## Cdh4 Cadherin-4, Rattus norvegicus

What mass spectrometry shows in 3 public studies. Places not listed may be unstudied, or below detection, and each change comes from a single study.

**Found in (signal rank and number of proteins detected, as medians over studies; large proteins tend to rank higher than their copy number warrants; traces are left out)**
- medial amygdala  #2400 of 4500 (1 study)
- INS-1E cells  #3700 of 10000 (1 study)

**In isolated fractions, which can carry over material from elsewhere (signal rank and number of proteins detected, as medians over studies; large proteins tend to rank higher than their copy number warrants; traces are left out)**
- INS-1E cells, nucleus  #1300 of 9300 (1 study)

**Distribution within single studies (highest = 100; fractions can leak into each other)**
- fractions of INS-1E cells: nucleus 100, membranes 20, whole 17

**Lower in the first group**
- rat INS-1E insulinoma cells; thapsigargin 200 nM (16 h) vs untreated: 1.4x (n=2)
- rat INS-1E insulinoma cells; thapsigargin 200 nM (24 h) vs untreated: 1.4x (n=2)

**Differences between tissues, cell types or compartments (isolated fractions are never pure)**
- Rattus norvegicus INS-1E cells; nucleus vs total lysate: 5.4x higher (n=3)